PLSCR3, Phospholipid scramblase in Sus scrofa [I3LHI3]

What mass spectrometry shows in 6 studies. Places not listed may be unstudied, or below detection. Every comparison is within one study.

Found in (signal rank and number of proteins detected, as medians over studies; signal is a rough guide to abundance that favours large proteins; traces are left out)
lung: #2300 of 4600 (1 study)
lung: #3000 of 6100 (1 study)
anterior pituitary cells: #3200 of 6400 (1 study)
caudate nucleus: #3000 of 5100 (1 study)
endometrium: #3300 of 5100 (1 study)
pancreatic ductal organoids: #4400 of 8300 (1 study)